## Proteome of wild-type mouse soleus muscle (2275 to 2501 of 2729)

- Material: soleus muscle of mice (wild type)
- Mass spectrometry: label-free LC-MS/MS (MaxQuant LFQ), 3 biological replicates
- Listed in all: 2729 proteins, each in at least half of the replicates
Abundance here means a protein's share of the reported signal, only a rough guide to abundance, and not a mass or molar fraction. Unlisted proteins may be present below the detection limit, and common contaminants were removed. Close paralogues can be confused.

2275. Evolutionarily conserved signaling intermediate in Toll pathway, mitochondrial (Ecsit) | 2.9 ppm, found in 2 of 3
2276. Protein cordon-bleu (Cobl) | 2.9 ppm
2277. Cysteine protease ATG4A (Atg4a) | 2.9 ppm, found in 2 of 3
2278. Proline dehydrogenase 1, mitochondrial (Prodh) | 2.9 ppm, found in 2 of 3
2279. A-kinase anchor protein 1, mitochondrial (Akap1) | 2.9 ppm
2280. NEDD8 ultimate buster 1 (Nub1) | 2.9 ppm
2281. Phosphatidylglycerophosphatase and protein-tyrosine phosphatase 1 (Ptpmt1) | 2.9 ppm, found in 2 of 3
2282. FAS-associated factor 1 (Faf1) | 2.8 ppm
2283. EEF1A lysine methyltransferase 1 (Eef1akmt1) | 2.8 ppm, found in 2 of 3
2284. BTB/POZ domain-containing protein KCTD12 (Kctd12) | 2.8 ppm, found in 2 of 3
2285. Small ubiquitin-related modifier 3 (Sumo3) | 2.8 ppm
2286. V-type proton ATPase subunit G 1 (Atp6v1g1) | 2.8 ppm
2287. Sorting nexin-12 (Snx12) | 2.8 ppm
2288. U6 snRNA-associated Sm-like protein LSm2 (Lsm2) | 2.8 ppm
2289. Methylosome subunit pICln (Clns1a) | 2.8 ppm
2290. Splicing factor U2AF 65 kDa subunit (U2af2) | 2.8 ppm, found in 2 of 3
2291. Sorting nexin-27 (Snx27) | 2.8 ppm, found in 2 of 3
2292. Palmitoyl-protein thioesterase ABHD10, mitochondrial (Abhd10) | 2.8 ppm
2293. CD81 antigen (Cd81) | 2.8 ppm, found in 2 of 3
2294. Ataxin-10 (Atxn10) | 2.8 ppm, found in 2 of 3
2295. Calponin-3 (Cnn3) | 2.8 ppm, found in 2 of 3
2296. Oxysterol-binding protein-related protein 9 (Osbpl9) | 2.8 ppm
2297. Arpin (Arpin) | 2.7 ppm
2298. Vacuolar protein-sorting-associated protein 36 (Vps36) | 2.7 ppm
2299. Large ribosomal subunit protein uL3-like (Rpl3l) | 2.7 ppm, found in 2 of 3
2300. Gamma-soluble NSF attachment protein (Napg) | 2.7 ppm
2301. Mevalonate kinase (Mvk) | 2.7 ppm
2302. Transmembrane emp24 domain-containing protein 9 (Tmed9) | 2.7 ppm
2303. Vacuolar protein sorting-associated protein 26A (Vps26a) | 2.7 ppm, found in 2 of 3
2304. Selenocysteine lyase (Scly) | 2.7 ppm
2305. 11-beta-hydroxysteroid dehydrogenase 1 (Hsd11b1) | 2.7 ppm, found in 2 of 3
2306. ERO1-like protein alpha (Ero1a) | 2.7 ppm
2307. DnaJ homolog subfamily C member 7 (Dnajc7) | 2.7 ppm
2308. Myotubularin (Mtm1) | 2.7 ppm
2309. Choline-phosphate cytidylyltransferase A (Pcyt1a) | 2.7 ppm, found in 2 of 3
2310. Small ribosomal subunit protein mS35 (Mrps35) | 2.7 ppm
2311. DDB1- and CUL4-associated factor 8 (Dcaf8) | 2.7 ppm
2312. Interferon-induced 35 kDa protein homolog (Ifi35) | 2.7 ppm
2313. ADP-ribosylation factor 2 (Arf2) | 2.7 ppm
2314. Immunoglobulin heavy variable 14-4 (Ighv14-4) | 2.7 ppm
2315. Zinc-regulated GTPase metalloprotein activator 1 (Zng1) | 2.7 ppm
2316. Plasma membrane calcium-transporting ATPase 1 (Atp2b1) | 2.6 ppm
2317. C-type mannose receptor 2 (Mrc2) | 2.6 ppm
2318. Vacuolar protein sorting-associated protein 37C (Vps37c) | 2.6 ppm
2319. Histone-binding protein RBBP4 (Rbbp4) | 2.6 ppm, found in 2 of 3
2320. Prolow-density lipoprotein receptor-related protein 1 (Lrp1) | 2.6 ppm
2321. Cyclin-dependent kinase 5 (Cdk5) | 2.6 ppm
2322. U6 snRNA-associated Sm-like protein LSm4 (Lsm4) | 2.6 ppm, found in 2 of 3
2323. DnaJ homolog subfamily C member 8 (Dnajc8) | 2.6 ppm
2324. CAAX prenyl protease 1 homolog (Zmpste24) | 2.6 ppm
2325. UDP-glucose 6-dehydrogenase (Ugdh) | 2.6 ppm, found in 2 of 3
2326. Translation initiation factor eIF2B subunit delta (Eif2b4) | 2.6 ppm
2327. N-lysine methyltransferase SMYD2 (Smyd2) | 2.6 ppm
2328. THUMP domain-containing protein 1 (Thumpd1) | 2.6 ppm
2329. Small ribosomal subunit protein mS23 (Mrps23) | 2.6 ppm, found in 2 of 3
2330. Immunoglobulin kappa variable 5-39 (Igkv5-39) | 2.6 ppm, found in 2 of 3
2331. Large ribosomal subunit protein mL53 (Mrpl53) | 2.6 ppm, found in 2 of 3
2332. Large ribosomal subunit protein eL31 (Rpl31) | 2.6 ppm, found in 2 of 3
2333. Ubiquitin thioesterase otulin (Otulin) | 2.6 ppm
2334. F-box only protein 40 (Fbxo40) | 2.5 ppm
2335. Small ribosomal subunit protein bS21m (Mrps21) | 2.5 ppm
2336. Cytoplasmic dynein 1 light intermediate chain 2 (Dync1li2) | 2.5 ppm
2337. NudC domain-containing protein 1 (Nudcd1) | 2.5 ppm
2338. Ufm1-specific protease 1 (Ufsp1) | 2.5 ppm
2339. Ras-related protein Rab-4A (Rab4a) | 2.5 ppm, found in 2 of 3
2340. ADP-ribosylation factor GTPase-activating protein 1 (Arfgap1) | 2.5 ppm
2341. NADH dehydrogenase (ubiquinone) complex I, assembly factor 6 (Ndufaf6) | 2.5 ppm
2342. Major urinary protein 20 (Mup20/Mup3) | 2.5 ppm, found in 2 of 3
2343. Small ribosomal subunit protein bS1m (Mrps28) | 2.5 ppm
2344. Proteasome activator complex subunit 3 (Psme3) | 2.5 ppm
2345. Heat shock 70 kDa protein 1-like (Hspa1l) | 2.5 ppm
2346. Inositol-3-phosphate synthase 1 (Isyna1) | 2.5 ppm
2347. BOS complex subunit NCLN (Ncln) | 2.5 ppm
2348. Calcium-binding protein 39-like (Cab39l) | 2.5 ppm
2349. ATP-binding cassette sub-family F member 2 (Abcf2) | 2.5 ppm
2350. Membrane-associated progesterone receptor component 1 (Pgrmc1) | 2.5 ppm, found in 2 of 3
2351. Glycogen phosphorylase, liver form (Pygl) | 2.5 ppm, found in 2 of 3
2352. Protein-lysine N-trimethyltransferase SMYD5 (Smyd5) | 2.5 ppm
2353. Aspartate--tRNA ligase, mitochondrial (Dars2) | 2.4 ppm, found in 2 of 3
2354. Eukaryotic translation initiation factor 1 (Eif1/Eif1b) | 2.4 ppm, found in 2 of 3
2355. Glucosamine-6-phosphate deaminase 2 (Gnpda2) | 2.4 ppm, found in 2 of 3
2356. Mitochondrial import receptor subunit TOM20 homolog (Tomm20) | 2.4 ppm, found in 2 of 3
2357. Ras-related protein Rab-35 (Rab35) | 2.4 ppm, found in 2 of 3
2358. Polyadenylate-binding protein 2 (Pabpn1) | 2.4 ppm
2359. Serrate RNA effector molecule homolog (Srrt) | 2.4 ppm, found in 2 of 3
2360. Glycolipid transfer protein (Gltp) | 2.4 ppm, found in 2 of 3
2361. MYG1 exonuclease (Myg1) | 2.4 ppm
2362. Optineurin (Optn) | 2.4 ppm
2363. Tensin-1 (Tns1) | 2.4 ppm
2364. Small ribosomal subunit protein uS2m (Mrps2) | 2.4 ppm
2365. EPM2A-interacting protein 1 (Epm2aip1) | 2.4 ppm, found in 2 of 3
2366. Quinone oxidoreductase-like protein 1 (Cryzl1) | 2.4 ppm
2367. Eukaryotic translation initiation factor 4E-binding protein 1 (Eif4ebp1) | 2.3 ppm
2368. Deoxyhypusine synthase (Dhps) | 2.3 ppm
2369. FGGY carbohydrate kinase domain-containing protein (Fggy) | 2.3 ppm
2370. Proteasome subunit beta type-8 (Psmb8) | 2.3 ppm
2371. Ran-binding protein 3 (Ranbp3) | 2.3 ppm
2372. Small ribosomal subunit protein mS29 (Dap3) | 2.3 ppm, found in 2 of 3
2373. COP9 signalosome complex subunit 7b (Cops7b) | 2.3 ppm
2374. Sushi domain-containing protein 2 (Susd2) | 2.3 ppm
2375. Inosine-5'-monophosphate dehydrogenase 2 (Impdh2) | 2.3 ppm, found in 2 of 3
2376. Polypyrimidine tract-binding protein 2 (Ptbp2) | 2.3 ppm
2377. Phospholipid phosphatase 1 (Plpp1) | 2.3 ppm
2378. E3 ubiquitin-protein ligase NEDD4-like (Nedd4l) | 2.3 ppm, found in 2 of 3
2379. NmrA-like family domain-containing protein 1 (Nmral1) | 2.3 ppm
2380. ABI family member 3 binding protein (Abi3bp) | 2.3 ppm
2381. Protein PBDC1 (Pbdc1) | 2.2 ppm
2382. Succinate dehydrogenase assembly factor 4, mitochondrial (Sdhaf4) | 2.2 ppm
2383. Heterogeneous nuclear ribonucleoprotein H3 (Hnrnph3) | 2.2 ppm
2384. Coiled-coil domain-containing protein 127 (Ccdc127) | 2.2 ppm
2385. BRISC complex subunit Abraxas 2 (Abraxas2) | 2.2 ppm, found in 2 of 3
2386. Putative hydroxypyruvate isomerase (Hyi) | 2.2 ppm
2387. Peroxisomal trans-2-enoyl-CoA reductase (Pecr) | 2.2 ppm, found in 2 of 3
2388. Voltage-dependent calcium channel gamma-1 subunit (Cacng1) | 2.2 ppm
2389. Mitochondrial import receptor subunit TOM6 homolog (Tomm6) | 2.2 ppm, found in 2 of 3
2390. Ubiquitin carboxyl-terminal hydrolase 7 (Usp7) | 2.2 ppm
2391. CD99 antigen (Cd99) | 2.2 ppm, found in 2 of 3
2392. Clathrin interactor 1 (Clint1) | 2.2 ppm
2393. Ceramide transfer protein (Cert1) | 2.2 ppm, found in 2 of 3
2394. Ribonucleoside-diphosphate reductase large subunit (Rrm1) | 2.2 ppm
2395. Guanine nucleotide-binding protein subunit alpha-13 (Gna13) | 2.2 ppm, found in 2 of 3
2396. Extracellular matrix protein 1 (Ecm1) | 2.2 ppm
2397. Eukaryotic translation initiation factor 5B (Eif5b) | 2.2 ppm
2398. Probable cytosolic iron-sulfur protein assembly protein CIAO1 (Ciao1) | 2.1 ppm
2399. ATP-binding cassette sub-family C member 9 (Abcc9) | 2.1 ppm
2400. Phosphoribosylformylglycinamidine synthase (Pfas) | 2.1 ppm, found in 2 of 3
2401. Transcription elongation factor A protein 1 (Tcea1) | 2.1 ppm, found in 2 of 3
2402. Eukaryotic translation initiation factor 2A (Eif2a) | 2.1 ppm, found in 2 of 3
2403. Nicotinate phosphoribosyltransferase (Naprt) | 2.1 ppm
2404. Transmembrane emp24 domain-containing protein 2 (Tmed2) | 2.1 ppm, found in 2 of 3
2405. m-AAA protease-interacting protein 1, mitochondrial (Maip1) | 2.1 ppm
2406. Developmentally-regulated GTP-binding protein 1 (Drg1) | 2.1 ppm, found in 2 of 3
2407. Vacuole membrane protein 1 (Vmp1) | 2.1 ppm
2408. Septin-9 (Septin9) | 2.1 ppm
2409. Large ribosomal subunit protein uL2m (Mrpl2) | 2.1 ppm, found in 2 of 3
2410. Cytosolic acyl coenzyme A thioester hydrolase (Acot7) | 2.1 ppm
2411. ATPase family AAA domain-containing protein 3A (Atad3a) | 2.1 ppm
2412. Vacuolar protein sorting-associated protein 4A (Vps4a) | 2.1 ppm
2413. Probable ATP-dependent RNA helicase DDX6 (Ddx6) | 2.1 ppm, found in 2 of 3
2414. Aldose reductase-related protein 2 (Akr1b8) | 2.1 ppm, found in 2 of 3
2415. Ig heavy chain V region 441 (P01806) | 2.1 ppm, found in 2 of 3
2416. Serine/arginine repetitive matrix protein 1 (Srrm1) | 2.1 ppm, found in 2 of 3
2417. Ig heavy chain V region 1-72 (Ighv1-72/Ighv1-62-3) | 2.1 ppm
2418. Dephospho-CoA kinase domain-containing protein (Dcakd) | 2.1 ppm
2419. GDP-fucose protein O-fucosyltransferase 1 (Pofut1) | 2.1 ppm, found in 2 of 3
2420. RNA-binding protein 8A (Rbm8a) | 2 ppm, found in 2 of 3
2421. Protein LSM12 (Lsm12) | 2 ppm
2422. Serine/threonine-protein kinase mTOR (Mtor) | 2 ppm
2423. Dipeptidyl peptidase 4 (Dpp4) | 2 ppm, found in 2 of 3
2424. Proteasome assembly chaperone 1 (Psmg1) | 2 ppm
2425. Protein mago nashi homolog 2 (Magohb/Magoh) | 2 ppm
2426. Tubulin-specific chaperone cofactor E-like protein (Tbcel) | 2 ppm
2427. Alanine--tRNA ligase, mitochondrial (Aars2) | 2 ppm
2428. Phosphoglycerate kinase 2 (Pgk2) | 2 ppm, found in 2 of 3
2429. Anoctamin-10 (Ano10) | 2 ppm, found in 2 of 3
2430. Transmembrane protein 14C (Tmem14c) | 2 ppm
2431. Exportin-7 (Xpo7) | 2 ppm
2432. Phosphopantothenoylcysteine decarboxylase (Ppcdc) | 2 ppm
2433. Mannose-1-phosphate guanylyltransferase regulatory subunit alpha (Gmppa) | 2 ppm
2434. MAP kinase-activated protein kinase 3 (Mapkapk3) | 2 ppm, found in 2 of 3
2435. Ras association (RalGDS/AF-6) and pleckstrin homology domains 1 (Raph1) | 2 ppm, found in 2 of 3
2436. Arfaptin-1 (Arfip1) | 2 ppm
2437. Disks large homolog 1 (Dlg1) | 2 ppm
2438. N-acetylglucosamine-6-sulfatase (Gns) | 2 ppm
2439. Dolichyl-diphosphooligosaccharide--protein glycosyltransferase subunit STT3A (Stt3a) | 2 ppm
2440. Ras-related protein Ral-B (Ralb) | 2 ppm, found in 2 of 3
2441. Transcription elongation factor A protein-like 5 (Tceal5/Tceal3) | 2 ppm
2442. Angiotensinogen (Agt) | 2 ppm
2443. Ribonuclease T2 (Rnaset2b) | 2 ppm
2444. Guanine nucleotide exchange factor MSS4 (Rabif) | 2 ppm
2445. Vacuolar-sorting protein SNF8 (Snf8) | 1.9 ppm, found in 2 of 3
2446. c-Myc-binding protein (Mycbp) | 1.9 ppm
2447. Bis(5'-adenosyl)-triphosphatase (Fhit) | 1.9 ppm, found in 2 of 3
2448. Mitochondrial outer membrane protein SLC25A46 (Slc25a46) | 1.9 ppm
2449. Acyl-coenzyme A thioesterase THEM4 (Them4) | 1.9 ppm
2450. Leucine-rich repeat-containing protein 59 (Lrrc59) | 1.9 ppm, found in 2 of 3
2451. L-aminoadipate-semialdehyde dehydrogenase-phosphopantetheinyl transferase (Aasdhppt) | 1.9 ppm
2452. Ras-related protein Rap-1b (Rap1b) | 1.9 ppm, found in 2 of 3
2453. Geranylgeranyl transferase type-1 subunit beta (Pggt1b) | 1.9 ppm
2454. U6 snRNA-associated Sm-like protein LSm7 (Lsm7) | 1.9 ppm, found in 2 of 3
2455. TSC22 domain family protein 3 (Tsc22d3) | 1.9 ppm
2456. Cation-independent mannose-6-phosphate receptor (Igf2r) | 1.9 ppm, found in 2 of 3
2457. Leucine zipper transcription factor-like protein 1 (Lztfl1) | 1.9 ppm
2458. Splicing factor 3B subunit 3 (Sf3b3) | 1.8 ppm, found in 2 of 3
2459. SEC24 homolog C, COPII coat complex component (Sec24c) | 1.8 ppm, found in 2 of 3
2460. Large ribosomal subunit protein eL29 (Rpl29) | 1.8 ppm
2461. Ras GTPase-activating protein-binding protein 2 (G3bp2) | 1.8 ppm
2462. Integrin alpha-1 (Itga1) | 1.8 ppm, found in 2 of 3
2463. BAG family molecular chaperone regulator 1 (Bag1) | 1.8 ppm, found in 2 of 3
2464. Kelch repeat and BTB domain-containing protein 13 (Kbtbd13) | 1.8 ppm
2465. ATP-dependent RNA helicase A (Dhx9) | 1.8 ppm
2466. Pirin (Pir) | 1.8 ppm, found in 2 of 3
2467. Prolyl 4-hydroxylase subunit alpha-1 (P4ha1) | 1.8 ppm
2468. Kinesin light chain 1 (Klc1) | 1.8 ppm
2469. Ubiquitin-like modifier-activating enzyme 6 (Uba6) | 1.8 ppm
2470. Dynactin subunit 1 (Dctn1) | 1.8 ppm
2471. 55 kDa erythrocyte membrane protein (Mpp1) | 1.8 ppm
2472. Vacuolar protein sorting-associated protein 26B (Vps26b) | 1.8 ppm
2473. Cysteine and glycine-rich protein 1 (Csrp1) | 1.8 ppm
2474. Serine/threonine-protein phosphatase 2A 56 kDa regulatory subunit gamma isoform (Ppp2r5c) | 1.8 ppm, found in 2 of 3
2475. Glycylpeptide N-tetradecanoyltransferase 1 (Nmt1) | 1.8 ppm, found in 2 of 3
2476. Proline-rich AKT1 substrate 1 (Akt1s1) | 1.8 ppm
2477. NAD-capped RNA hydrolase NUDT12 (Nudt12) | 1.8 ppm, found in 2 of 3
2478. U6 snRNA-associated Sm-like protein LSm1 (Lsm1) | 1.8 ppm
2479. AMP deaminase 3 (Ampd3) | 1.8 ppm, found in 2 of 3
2480. Epidermal growth factor receptor substrate 15 (Eps15) | 1.8 ppm
2481. Interferon-inducible GTPase 1 (Iigp1) | 1.8 ppm, found in 2 of 3
2482. COX assembly mitochondrial protein homolog (Cmc1) | 1.8 ppm, found in 2 of 3
2483. N-acetylglucosamine-6-phosphate deacetylase (Amdhd2) | 1.8 ppm
2484. Serine hydroxymethyltransferase, mitochondrial (Shmt2) | 1.8 ppm, found in 2 of 3
2485. Syntaxin-7 (Stx7) | 1.7 ppm, found in 2 of 3
2486. Mitofusin-2 (Mfn2) | 1.7 ppm
2487. Ubiquinol-cytochrome-c reductase complex assembly factor 3 (Uqcc3) | 1.7 ppm, found in 2 of 3
2488. Membrane-associated progesterone receptor component 2 (Pgrmc2) | 1.7 ppm
2489. Cleavage and polyadenylation specificity factor subunit 5 (Nudt21) | 1.7 ppm
2490. Complex I intermediate-associated protein 30, mitochondrial (Ndufaf1) | 1.7 ppm
2491. Serine/threonine-protein kinase 24 (Stk24/Stk25/Stk26) | 1.7 ppm
2492. Signal recognition particle receptor subunit alpha (Srpra) | 1.7 ppm
2493. Multimerin-2 (Mmrn2) | 1.7 ppm, found in 2 of 3
2494. Transferrin receptor protein 1 (Tfrc) | 1.7 ppm, found in 2 of 3
2495. Retinoid-inducible serine carboxypeptidase (Scpep1) | 1.7 ppm, found in 2 of 3
2496. Coiled-coil domain-containing protein 25 (Ccdc25) | 1.7 ppm, found in 2 of 3
2497. Arginyl-tRNA--protein transferase 1 (Ate1) | 1.7 ppm
2498. FH1/FH2 domain-containing protein 1 (Fhod1) | 1.7 ppm, found in 2 of 3
2499. Lys-63-specific deubiquitinase BRCC36 (Brcc3) | 1.7 ppm
2500. Homer protein homolog 2 (Homer2) | 1.7 ppm, found in 2 of 3
2501. Sorting nexin-1 (Snx1) | 1.7 ppm, found in 2 of 3